Small molecules in human adolescent urine from an urban asthma cohort (HILIC, positive mode)

Random-catch urine was collected from urban teenagers, most with asthma, at seasonal visits during a year-long study of exposures such as tobacco smoke, polycyclic aromatic hydrocarbons, phthalates and volatile organic compounds. The samples were profiled by high-resolution metabolomics using hydrophilic-interaction chromatography in positive ion mode, which favours polar and basic compounds such as amino acids, amines and creatine-related metabolites. Samples from all visits are pooled here.

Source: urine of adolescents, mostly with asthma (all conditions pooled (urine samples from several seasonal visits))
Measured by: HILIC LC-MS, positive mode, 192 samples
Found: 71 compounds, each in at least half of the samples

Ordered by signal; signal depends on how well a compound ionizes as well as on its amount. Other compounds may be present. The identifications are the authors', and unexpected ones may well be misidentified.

Creatinine
Methylhistidine
Histidine
Creatine
Guanidoacetic acid
Glutamine
Hippuric acid
Carnitine
Serine
Tryptophan
CAR 2:0
Trigonelline
N6,N6,N6-Trimethyllysine
Urocanic acid
Lysine
Indole
Hypoxanthine
Taurine
N-Acetylputrescine
Tyrosine
Alpha-N-acetyllysine
Aminoadipic acid
Pipecolic acid
Pantothenic acid
4-Guanidinobutanoic acid
N-Acetylleucine
Uric acid
3-Hydroxyanthranilic acid
Methylhistamine
Methylcytosine
Histamine
Guanidinosuccinic acid
4-Pyridoxic acid
Kynurenine
Methionine
Tryptamine
Cytosine
5-Hydroxyindoleacetic acid
5-Hydroxytryptophan
Glutamic acid
Imidazoleacetic acid
N-Acetylphenylalanine
Cystathionine
Methoxytyramine
Phenylacetic acid
Quinoline
Indoleacetic acid
Caffeine
Ornithine
Phenylpyruvic acid
Serotonin
Guanine
Cortisol
N-Acetylcysteine
N-Acetylserotonin
Hypotaurine
Ferulic acid
Phenylethylamine
Quinaldic acid
Aspartic acid
Rhamnose
Dihydroxyacetophenone
Nicotine
S-Carboxymethylcysteine
Cytidine
Tryptophanamide
Cinnamaldehyde
Indole-3-acetamide
Melatonin
Benzylamine
Cadaverine

Creatinine dominates the list, as expected for urine, followed by muscle-related products such as methylhistidine, creatine and guanidinoacetic acid and by the gut-microbial and dietary conjugate hippuric acid. Several lower-ranked compounds, including trigonelline, caffeine, ferulic acid and cinnamaldehyde, come from food and drink rather than human metabolism. Nicotine is also detected, consistent with the study's interest in tobacco smoke exposure. The samples include repeat seasonal visits from the same children, so they represent fewer individuals than samples.